# GalCer 18:2;O2/22:0

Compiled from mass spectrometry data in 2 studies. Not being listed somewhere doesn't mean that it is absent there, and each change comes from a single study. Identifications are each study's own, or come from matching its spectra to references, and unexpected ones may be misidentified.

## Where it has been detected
  brain (Mus musculus): 2 studies
  HAP1 cells (Homo sapiens): 1 study
  HEK293 cells (Homo sapiens): 1 study

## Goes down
  human HEK293 cells; GBA1 E326K variant vs wild type: 1.8-fold (n=30)